Peptidyl-prolyl cis-trans isomerase (ppia1), Salmo salar [B5DG94]

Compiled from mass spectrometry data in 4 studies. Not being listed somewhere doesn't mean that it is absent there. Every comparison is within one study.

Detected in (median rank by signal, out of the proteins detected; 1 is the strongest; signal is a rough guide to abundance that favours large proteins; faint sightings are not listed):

- pituitary gland  #21 of 9400 (1 study)
- telencephalon  #27 of 9700 (1 study)
- cerebellum  #36 of 9300 (1 study)
- optic tectum  #37 of 9400 (1 study)
- skin mucus  #13 of 860 (1 study)
- medulla oblongata  #44 of 9100 (1 study)
- foodcrust  #69 of 190 (1 study)
- blood serum  #270 of 440 (1 study)